RTL10 Protein Bop, Homo sapiens [Q7L3V2]

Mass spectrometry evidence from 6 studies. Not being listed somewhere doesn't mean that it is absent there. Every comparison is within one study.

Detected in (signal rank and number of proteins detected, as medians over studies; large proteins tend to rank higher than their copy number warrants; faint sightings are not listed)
* K562 cells  rank 4300 of 6700 (2 studies, 2700 to 5900)

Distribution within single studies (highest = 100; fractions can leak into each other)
* haematopoietic and lymphoid cancer cell lines 100, bone cancer cell lines 38, soft tissue cancer cell lines 31, pleura cancer cell lines 25, down to autonomic ganglia cancer cell lines 16
* ALL-PO cells 100, MOLT-3 cells 89, NALL-1 cells 84, P12-ICHIKAWA cells 66, down to TALL-104 cells 22

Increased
* human HEK293T cells; MG132 vs DMSO in complete medium: 1.8× (n=4)
* human HEK293T cells; MLN4924 vs DMSO in complete medium: 1.7× (n=4)
* human HEK293T cells; MG132 vs DMSO in cysteine-free medium: 1.8× (n=4)

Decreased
* proliferative early-passage human IMR90 lung fibroblasts; serum starvation (0.01% FBS, 1 day) vs complete medium: quantified only in untreated (n=3)
* human MDA-MB-231 breast cancer cells; WEHI-092 (6 h) vs DMSO: 2× (n=5)